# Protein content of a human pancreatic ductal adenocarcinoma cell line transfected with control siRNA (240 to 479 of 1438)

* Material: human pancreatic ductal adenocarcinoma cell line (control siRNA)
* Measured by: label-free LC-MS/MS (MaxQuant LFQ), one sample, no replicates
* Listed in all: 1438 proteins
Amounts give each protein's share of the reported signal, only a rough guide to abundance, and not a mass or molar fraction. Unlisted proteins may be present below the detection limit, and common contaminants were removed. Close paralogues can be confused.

240. Glutathione S-transferase omega-1 (GSTO1) | 0.067%
241. Serine/threonine-protein phosphatase 2A 65 kDa regulatory subunit A alpha isoform (PPP2R1A) | 0.067%
242. RNA-binding motif protein, X chromosome (RBMX) | 0.067%
243. Core histone macro-H2A.1 (MACROH2A1) | 0.067%
244. Periplakin (PPL) | 0.066%
245. Protein arginine N-methyltransferase 1 (PRMT1) | 0.066%
246. Calmodulin (CALM2) | 0.066%
247. Protein S100-A10 (S100A10) | 0.066%
248. Annexin A4 (ANXA4) | 0.066%
249. Dehydrogenase/reductase SDR family member 2, mitochondrial (DHRS2) | 0.065%
250. Interferon-induced GTP-binding protein Mx2 (MX2) | 0.064%
251. Sulfide:quinone oxidoreductase, mitochondrial (SQOR) | 0.064%
252. Importin subunit beta-1 (KPNB1) | 0.063%
253. Charged multivesicular body protein 4b (CHMP4B) | 0.063%
254. Staphylococcal nuclease domain-containing protein 1 (SND1) | 0.062%
255. PDZ and LIM domain protein 1 (PDLIM1) | 0.062%
256. Eukaryotic translation initiation factor 2 subunit 1 (EIF2S1) | 0.062%
257. Large ribosomal subunit protein eL28 (RPL28) | 0.061%
258. Calpain small subunit 1 (CAPNS1) | 0.061%
259. Large ribosomal subunit protein uL1 (RPL10A) | 0.06%
260. Catenin beta-1 (CTNNB1) | 0.06%
261. SERPINE1 mRNA-binding protein 1 (SERBP1) | 0.06%
262. Small ribosomal subunit protein eS8 (RPS8) | 0.059%
263. Small ribosomal subunit protein eS26 (RPS26/RPS26P11) | 0.059%
264. Heterogeneous nuclear ribonucleoprotein L (HNRNPL) | 0.059%
265. Inosine-5'-monophosphate dehydrogenase 2 (IMPDH2) | 0.059%
266. Large ribosomal subunit protein eL33 (RPL35A) | 0.058%
267. Hsp90 co-chaperone Cdc37 (CDC37) | 0.058%
268. Large ribosomal subunit protein uL15 (RPL27A) | 0.058%
269. NAD(P)H dehydrogenase [quinone] 1 (NQO1) | 0.058%
270. Calpastatin (CAST) | 0.058%
271. glyceraldehyde-3-phosphate dehydrogenase (NADP(+)) (phosphorylating) (YA61) | 0.058%
272. Ras-related protein Rab-1A (RAB1A) | 0.057%
273. Eukaryotic translation initiation factor 2 subunit 3 (EIF2S3/EIF2S3B) | 0.057%
274. Purine nucleoside phosphorylase (PNP) | 0.057%
275. Dolichyl-diphosphooligosaccharide--protein glycosyltransferase subunit 2 (RPN2) | 0.057%
276. Large ribosomal subunit protein eL29 (RPL29) | 0.056%
277. Fatty acid CoA ligase Acsl3 (ACSL3) | 0.056%
278. RuvB-like 1 (RUVBL1) | 0.056%
279. Bifunctional purine biosynthesis protein ATIC (ATIC) | 0.056%
280. Neutral amino acid transporter B(0) (SLC1A5) | 0.055%
281. Large ribosomal subunit protein eL14 (RPL14) | 0.055%
282. Activated RNA polymerase II transcriptional coactivator p15 (SUB1) | 0.054%
283. F-actin-capping protein subunit beta (CAPZB) | 0.054%
284. Serine/arginine-rich splicing factor 1 (SRSF1) | 0.054%
285. Thioredoxin domain-containing protein 17 (TXNDC17) | 0.054%
286. Catenin delta-1 (CTNND1) | 0.053%
287. Tumor protein D54 (TPD52L2) | 0.053%
288. Aldo-keto reductase family 1 member C2 (AKR1C2/AKR1C1) | 0.053%
289. Protein disulfide-isomerase A6 (PDIA6) | 0.053%
290. Myristoylated alanine-rich C-kinase substrate (MARCKS) | 0.052%
291. Cytoskeleton-associated protein 4 (CKAP4) | 0.052%
292. Small ribosomal subunit protein uS7 (RPS5) | 0.052%
293. Prohibitin-2 (PHB2) | 0.052%
294. RNA-binding protein FUS (FUS) | 0.052%
295. Sorbitol dehydrogenase (SORD) | 0.052%
296. Small ribosomal subunit protein uS8 (RPS15A) | 0.052%
297. Aspartate aminotransferase, mitochondrial (GOT2) | 0.052%
298. Large ribosomal subunit protein eL36 (RPL36) | 0.051%
299. X-ray repair cross-complementing protein 6 (XRCC6) | 0.051%
300. Large ribosomal subunit protein eL24 (RPL24) | 0.051%
301. Large ribosomal subunit protein eL32 (RPL32) | 0.051%
302. Glutaredoxin-3 (GLRX3) | 0.05%
303. Asparagine--tRNA ligase, cytoplasmic (NARS1) | 0.05%
304. ATP-dependent 6-phosphofructokinase, platelet type (PFKP) | 0.05%
305. Cytochrome c oxidase subunit 4 isoform 1, mitochondrial (COX4I1) | 0.05%
306. Coactosin-like protein (COTL1) | 0.05%
307. Dehydrogenase/reductase SDR family member 9 (DHRS9) | 0.05%
308. Integrin beta-1 (ITGB1) | 0.05%
309. Large ribosomal subunit protein uL22 (RPL17) | 0.05%
310. Nuclear migration protein nudC (NUDC) | 0.05%
311. Proteasome subunit alpha type-4 (PSMA4) | 0.05%
312. Tissue factor (F3) | 0.049%
313. Sodium/potassium-transporting ATPase subunit beta-3 (ATP1B3) | 0.049%
314. Trifunctional enzyme subunit alpha, mitochondrial (HADHA) | 0.049%
315. Inorganic pyrophosphatase (PPA1) | 0.049%
316. Nascent polypeptide-associated complex subunit alpha, muscle-specific form (NACA) | 0.049%
317. Tumor-associated calcium signal transducer 2 (TACSTD2) | 0.049%
318. Glutamate dehydrogenase 1, mitochondrial (GLUD1/GLUD2) | 0.048%
319. Heterogeneous nuclear ribonucleoprotein A0 (HNRNPA0) | 0.048%
320. Large ribosomal subunit protein uL23 (RPL23A) | 0.048%
321. Desmoglein-2 (DSG2) | 0.048%
322. Plasminogen activator inhibitor 2 (SERPINB2) | 0.048%
323. Small ribosomal subunit protein uS9 (RPS16) | 0.048%
324. SH3 domain-binding glutamic acid-rich-like protein 3 (SH3BGRL3) | 0.048%
325. Heat shock protein 105 kDa (HSPH1) | 0.048%
326. Large ribosomal subunit protein eL19 (RPL19) | 0.047%
327. Programmed cell death 6-interacting protein (PDCD6IP) | 0.047%
328. Phosphatidylethanolamine-binding protein 1 (PEBP1) | 0.047%
329. Splicing factor U2AF 35 kDa subunit (U2AF1/U2AF1L4) | 0.047%
330. Spliceosome RNA helicase DDX39B (DDX39B) | 0.047%
331. Solute carrier family 25 member 3 (SLC25A3) | 0.047%
332. Superoxide dismutase [Mn], mitochondrial (SOD2) | 0.047%
333. Splicing factor U2AF 65 kDa subunit (U2AF2) | 0.047%
334. Major vault protein (MVP) | 0.046%
335. Prothymosin alpha (PTMA) | 0.046%
336. N(G),N(G)-dimethylarginine dimethylaminohydrolase 1 (DDAH1) | 0.046%
337. Amino acid transporter heavy chain SLC3A2 (SLC3A2) | 0.046%
338. Large ribosomal subunit protein eL31 (RPL31) | 0.046%
339. B-cell receptor-associated protein 31 (BCAP31) | 0.046%
340. Lymphocyte antigen 6D (LY6D) | 0.046%
341. Barrier-to-autointegration factor (BANF1) | 0.046%
342. Small ribosomal subunit protein uS10 (RPS20) | 0.045%
343. Peptidyl-prolyl cis-trans isomerase FKBP4 (FKBP4) | 0.045%
344. Eukaryotic translation initiation factor 4H (EIF4H) | 0.045%
345. Serine hydroxymethyltransferase, mitochondrial (SHMT2) | 0.045%
346. Proteasome subunit alpha type-6 (PSMA6) | 0.045%
347. DNA topoisomerase 1 (TOP1) | 0.045%
348. Proteasome subunit alpha type-7 (PSMA7) | 0.045%
349. Single-stranded DNA-binding protein, mitochondrial (SSBP1) | 0.045%
350. HLA class I histocompatibility antigen, A alpha chain (HLA-A) | 0.044%
351. 14-3-3 protein theta (YWHAQ) | 0.044%
352. Large ribosomal subunit protein uL13 (RPL13A) | 0.044%
353. Small ribosomal subunit protein uS15 (RPS13) | 0.044%
354. Thioredoxin-dependent peroxide reductase, mitochondrial (PRDX3) | 0.044%
355. Proteasome subunit beta type-1 (PSMB1) | 0.044%
356. Rho GDP-dissociation inhibitor 2 (ARHGDIB) | 0.044%
357. Protein transport protein Sec61 subunit alpha isoform 1 (SEC61A1/SEC61A2) | 0.043%
358. Small ribosomal subunit protein RACK1 (RACK1) | 0.043%
359. ADP-ribosylation factor 4 (ARF4) | 0.042%
360. Signal peptidase complex subunit 3 (SPCS3) | 0.042%
361. Serine/arginine-rich splicing factor 2 (SRSF2) | 0.042%
362. Succinate dehydrogenase [ubiquinone] flavoprotein subunit, mitochondrial (SDHA) | 0.042%
363. Stomatin (STOM) | 0.042%
364. Cell adhesion molecule CEACAM5 (CEACAM5) | 0.041%
365. Hepatoma-derived growth factor (HDGF) | 0.041%
366. Ras-related protein Rab-1B (RAB1B/RAB1C) | 0.041%
367. Interleukin enhancer-binding factor 2 (ILF2) | 0.041%
368. Aspartate aminotransferase, cytoplasmic (GOT1) | 0.041%
369. Poly [ADP-ribose] polymerase 1 (PARP1) | 0.041%
370. Deoxynucleoside triphosphate triphosphohydrolase SAMHD1 (SAMHD1) | 0.041%
371. Guanine nucleotide-binding protein G(I)/G(S)/G(T) subunit beta-2 (GNB2/GNB4) | 0.041%
372. LIM and SH3 domain protein 1 (LASP1) | 0.041%
373. Coatomer subunit beta (COPB1) | 0.041%
374. Deoxyuridine 5'-triphosphate nucleotidohydrolase, mitochondrial (DUT) | 0.041%
375. Protein Niban 2 (NIBAN2) | 0.04%
376. Leucine-rich repeat-containing protein 59 (LRRC59) | 0.04%
377. Ras-related protein Rab-11B (RAB11B/RAB11A) | 0.04%
378. Large ribosomal subunit protein eL30 (RPL30) | 0.04%
379. Large ribosomal subunit protein uL6 (RPL9) | 0.04%
380. Non-selective voltage-gated ion channel VDAC2 (VDAC2) | 0.039%
381. Cytochrome c oxidase subunit 5A, mitochondrial (COX5A) | 0.039%
382. Integrin alpha-6 (ITGA6) | 0.039%
383. ATP synthase peripheral stalk subunit b, mitochondrial (ATP5PB) | 0.039%
384. Ran-specific GTPase-activating protein (RANBP1) | 0.039%
385. 2'-5'-oligoadenylate synthase 2 (OAS2) | 0.038%
386. Tyrosine--tRNA ligase, cytoplasmic (YARS1) | 0.038%
387. Cytosolic non-specific dipeptidase (CNDP2) | 0.038%
388. 26S proteasome regulatory subunit 7 (PSMC2) | 0.038%
389. Small ribosomal subunit protein eS27 (RPS27/RPS27L) | 0.038%
390. Small ubiquitin-related modifier 2 (SUMO2/SUMO3/SUMO4) | 0.038%
391. Myosin regulatory light chain 12B (MYL12B/MYL12A/MYL9) | 0.038%
392. Small ribosomal subunit protein eS21 (RPS21) | 0.038%
393. Ras-related protein Rab-14 (RAB14) | 0.038%
394. Destrin (DSTN) | 0.038%
395. Transforming protein RhoA (RHOA) | 0.038%
396. Galectin-3-binding protein (LGALS3BP) | 0.037%
397. Citrate synthase, mitochondrial (CS) | 0.037%
398. CD63 antigen (CD63) | 0.037%
399. AP-2 complex subunit beta (AP2B1) | 0.037%
400. Eukaryotic peptide chain release factor GTP-binding subunit ERF3A (GSPT1/GSPT2) | 0.037%
401. Perilipin-3 (PLIN3) | 0.037%
402. Electron transfer flavoprotein subunit beta (ETFB) | 0.037%
403. Adipocyte plasma membrane-associated protein (APMAP) | 0.037%
404. Vesicle-associated membrane protein-associated protein A (VAPA) | 0.036%
405. WD repeat-containing protein 1 (WDR1) | 0.036%
406. Creatine kinase U-type, mitochondrial (CKMT1A) | 0.036%
407. Microtubule-associated protein RP/EB family member 1 (MAPRE1) | 0.036%
408. Small nuclear ribonucleoprotein Sm D2 (SNRPD2) | 0.036%
409. NSFL1 cofactor p47 (NSFL1C) | 0.035%
410. DNA repair nuclease/redox regulator APEX1 (APEX1) | 0.035%
411. Stalled ribosome sensor GCN1 (GCN1) | 0.035%
412. Ubiquitin-conjugating enzyme E2 N (UBE2N/UBE2NL) | 0.035%
413. ATP synthase peripheral stalk subunit d, mitochondrial (ATP5PD) | 0.035%
414. Cell division control protein 42 homolog (CDC42/RHOQ) | 0.034%
415. Eukaryotic initiation factor 4A-III (EIF4A3) | 0.034%
416. Large ribosomal subunit protein uL24 (RPL26/RPL26L1) | 0.034%
417. Serine/threonine-protein phosphatase PP1-alpha catalytic subunit (PPP1CA) | 0.034%
418. Nuclear autoantigenic sperm protein (NASP) | 0.034%
419. Isocitrate dehydrogenase [NADP] cytoplasmic (IDH1) | 0.034%
420. Protein PML (PML) | 0.034%
421. Coatomer subunit beta' (COPB2) | 0.034%
422. Acidic leucine-rich nuclear phosphoprotein 32 family member A (ANP32A) | 0.034%
423. Serine-threonine kinase receptor-associated protein (STRAP) | 0.034%
424. Prostaglandin E synthase 3 (PTGES3) | 0.034%
425. Receptor expression-enhancing protein 5 (REEP5) | 0.034%
426. Large ribosomal subunit protein eL27 (RPL27) | 0.034%
427. Sterile alpha motif domain-containing protein 9 (SAMD9) | 0.034%
428. Delta(3,5)-Delta(2,4)-dienoyl-CoA isomerase, mitochondrial (ECH1) | 0.034%
429. Annexin (ANXA11) | 0.033%
430. D-dopachrome decarboxylase-like protein (DDTL/DDT) | 0.033%
431. 14 kDa phosphohistidine phosphatase (PHPT1) | 0.033%
432. Collagen alpha-1(XVII) chain (COL17A1) | 0.033%
433. eIF5-mimic protein 2 (BZW1) | 0.033%
434. Ribonuclease inhibitor (RNH1) | 0.032%
435. X-ray repair cross-complementing protein 5 (XRCC5) | 0.032%
436. Emerin (EMD) | 0.032%
437. Large ribosomal subunit protein P1 (RPLP1) | 0.032%
438. Heterogeneous nuclear ribonucleoprotein A3 (HNRNPA3) | 0.032%
439. Nucleolar protein 56 (NOP56) | 0.032%
440. Large ribosomal subunit protein eL34 (RPL34) | 0.032%
441. Cystatin-B (CSTB) | 0.032%
442. Chromobox protein homolog 3 (CBX3) | 0.032%
443. Peroxiredoxin-2 (PRDX2) | 0.032%
444. Septin-9 (SEPTIN9) | 0.032%
445. Tripartite motif-containing protein 29 (TRIM29) | 0.032%
446. Lysine--tRNA ligase (KARS1) | 0.032%
447. F-actin-capping protein subunit alpha-1 (CAPZA1) | 0.032%
448. Ras-related protein Rab-6A (RAB6A) | 0.032%
449. Plakophilin-3 (PKP3) | 0.032%
450. Kinectin (KTN1) | 0.032%
451. Eukaryotic translation initiation factor 3 subunit C-like protein (EIF3CL/EIF3C) | 0.032%
452. Gelsolin (GSN) | 0.031%
453. FACT complex subunit SPT16 (SUPT16H) | 0.031%
454. Cytochrome c oxidase subunit 5B, mitochondrial (COX5B) | 0.031%
455. KH domain-containing, RNA-binding, signal transduction-associated protein 1 (KHDRBS1/KHDRBS2) | 0.031%
456. Small ribosomal subunit protein eS7 (RPS7) | 0.031%
457. Cytochrome c oxidase subunit 2 (COX2) | 0.031%
458. Bifunctional phosphoribosylaminoimidazole carboxylase/phosphoribosylaminoimidazole succinocarboxamide synthetase (PAICS) | 0.031%
459. Alcohol dehydrogenase class-3 (ADH5) | 0.031%
460. ATP synthase F(0) complex subunit g, mitochondrial (ATP5MG) | 0.031%
461. Transferrin receptor protein 1 (TFRC) | 0.03%
462. Eukaryotic translation initiation factor 4B (EIF4B) | 0.03%
463. Glycogen phosphorylase, brain form (PYGB) | 0.03%
464. Aldo-keto reductase family 1 member A1 (AKR1A1) | 0.03%
465. ATP synthase peripheral stalk subunit OSCP, mitochondrial (ATP5PO) | 0.03%
466. Actin-related protein 3 (ACTR3/ACTR3B) | 0.03%
467. 26S proteasome regulatory subunit 8 (PSMC5) | 0.03%
468. Epidermal growth factor receptor (EGFR) | 0.03%
469. Ribosomal L1 domain-containing protein 1 (RSL1D1) | 0.03%
470. Cytochrome b-c1 complex subunit 1, mitochondrial (UQCRC1) | 0.03%
471. Glycine--tRNA ligase (GARS1) | 0.029%
472. 26S proteasome regulatory subunit 4 (PSMC1) | 0.029%
473. EH domain-containing protein 2 (EHD2) | 0.029%
474. Eukaryotic translation initiation factor 3 subunit A (EIF3A) | 0.029%
475. Very-long-chain 3-oxoacyl-CoA reductase (HSD17B12) | 0.029%
476. LIM domain and actin-binding protein 1 (LIMA1) | 0.029%
477. Eukaryotic translation initiation factor 3 subunit G (EIF3G) | 0.029%
478. Integrin alpha-2 (ITGA2) | 0.029%
479. Small ribosomal subunit protein eS17 (RPS17) | 0.029%